Title: Rattus norvegicus HEXIM P-TEFb complex subunit 2 (Hexim2) [A6HJQ2]

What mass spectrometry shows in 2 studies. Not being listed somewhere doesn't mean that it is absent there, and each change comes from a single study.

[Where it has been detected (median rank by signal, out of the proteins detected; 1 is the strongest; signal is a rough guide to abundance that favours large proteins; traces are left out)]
* INS-1E cells [rank 6200 of 10000 (1 study)]

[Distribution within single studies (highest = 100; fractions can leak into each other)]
* fractions of INS-1E cells: nucleus 100, membranes 73, cytoplasm 33, whole 32

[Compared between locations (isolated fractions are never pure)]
* membrane fraction vs total lysate, in Rattus norvegicus INS-1E cells: 1.8× higher (n=3)
* nucleus vs total lysate, in Rattus norvegicus INS-1E cells: 2.8× higher (n=3)

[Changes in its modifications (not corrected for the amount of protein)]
* S75 phosphorylation (B2RZ69): hyperosmotic stress vs untreated, in differentiated rat L6 myotubes: 1.8× lower (n=3)
* S80 phosphorylation (B2RZ69): hyperosmotic stress vs untreated, in differentiated rat L6 myotubes: 4.8× lower (n=3)